## Rattus norvegicus S100a8 (Protein S100-A8) [P50115]

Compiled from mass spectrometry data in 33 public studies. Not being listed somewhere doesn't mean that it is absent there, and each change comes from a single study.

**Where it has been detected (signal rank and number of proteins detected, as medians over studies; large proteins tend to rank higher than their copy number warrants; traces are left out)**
- spleen	no. 75 of 2600 (1 study)
- lung	no. 200 of 5100 (3 studies, 170 to 1000)
- thymus	no. 190 of 3800 (1 study)
- blood	no. 200 of 1400 (1 study)
- skin	no. 180 of 780 (1 study)
- spinal cord	no. 610 of 6200 (3 studies, 270 to 3800)
- periodontal ligament	no. 240 of 600 (1 study)
- intestinal fluid	no. 220 of 480 (1 study)
- right ventricle	no. 1300 of 5300 (1 study)
- cochlea	no. 870 of 2000 (1 study)
- muscle	no. 890 of 1400 (1 study)
- liver	no. 1500 of 3500 (8 studies, middle half 1200 to 1700)
- left ventricle	no. 2000 of 5400 (1 study)
- right atrium	no. 2200 of 5700 (1 study)
- left atrium	no. 2200 of 5600 (1 study)
- heart	no. 2400 of 4300 (4 studies, 410 to 2700)
- cerebral cortex	no. 2400 of 3900 (1 study)
- trigeminal ganglion	no. 3200 of 4800 (1 study)
- hippocampus	no. 5200 of 8900 (2 studies, 4300 to 6200)

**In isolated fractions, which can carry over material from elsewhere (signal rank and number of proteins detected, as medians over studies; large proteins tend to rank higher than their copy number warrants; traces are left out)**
- liver, microsomes	no. 1500 of 5400 (1 study)

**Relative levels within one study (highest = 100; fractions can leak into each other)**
- spleen 100, lung 45, testis 16, heart 2, down to kidney 1
- lung 100

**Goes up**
- right cerebral cortex of adult rats; MCAO with 1 day reperfusion vs sham: 5.7x (n=4)
- left ventricle of heart of adult male Wistar rats; LPS-induced septic shock vs saline control: 2.6x (n=6)
- left ventricular myocardium of adult male Sprague-Dawley rats; 4 h after 13.5 min ischemia-reperfusion vs early time point, without preconditioning: 8.8x (n=8)
- liver of adult female Wistar rats; pregnancy (day 18 of gestation) vs non-pregnant: 2.4x (n=7)
- lung tissue of rats; 3 h after oleic acid vs before treatment: 3.5x (n=3)
- lung tissue of rats; 6 h after oleic acid vs before treatment: 5x (n=3)
- T10 spinal cord tissue of adult female rats; spinal cord injury vs sham-operated control: 7.2x (n=3)

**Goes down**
- liver of rats; ZSF1 obese HFpEF vs WKY control: 1.9x (n=5)

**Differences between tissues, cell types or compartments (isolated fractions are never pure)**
- femoral bone tissue of rats; defect callus with scaffold vs contralateral bone, non-diabetic rats, 21 days: 3.5x lower (n=4)
- femoral bone tissue of rats; defect callus with scaffold vs contralateral bone, diabetic rats, 21 days: 2.7x lower (n=4)
- Rattus norvegicus; kidney vs lung: 31x lower (n=8, technical repeats)
- Rattus norvegicus; lung vs kidney: quantified only in lung (n=4)
- Rattus norvegicus; skeletal muscle vs liver, both fresh frozen: 9.7x higher (n=4)